== ATOX1 – Antioxidant 1 copper chaperone in Macaca mulatta ==

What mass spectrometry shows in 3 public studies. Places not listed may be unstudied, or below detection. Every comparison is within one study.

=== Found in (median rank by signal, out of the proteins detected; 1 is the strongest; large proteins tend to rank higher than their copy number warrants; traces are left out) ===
  seminal plasma  rank 220 of 1600 (1 study)

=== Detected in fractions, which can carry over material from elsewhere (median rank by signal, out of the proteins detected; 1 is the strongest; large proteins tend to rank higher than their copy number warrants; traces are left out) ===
  amniotic fluid, depleted of abundant proteins  rank 280 of 1300 (1 study)
  prefrontal cortex, heat-stable fraction  rank 340 of 1200 (1 study)

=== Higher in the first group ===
  albumin-depleted amniotic fluid from pregnant rhesus macaques | gestation day 110 vs day 85 | 1.4× (n=7)
  albumin-depleted amniotic fluid from pregnant rhesus macaques | gestation day 135 vs day 85 | 1.4× (n=7)